# Acesulfame

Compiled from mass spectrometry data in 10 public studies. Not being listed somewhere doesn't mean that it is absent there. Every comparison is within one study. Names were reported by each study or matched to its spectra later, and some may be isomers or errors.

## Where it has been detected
• urine (Homo sapiens) — 4 studies
• blood plasma (Homo sapiens) — 3 studies
• blood serum (Homo sapiens) — 2 studies
• feces (Homo sapiens) — 1 study
• clear cell renal cell carcinoma (Homo sapiens) — 1 study
• kidney (Homo sapiens) — 1 study
• feces (microbial community with Homo sapiens) — 1 study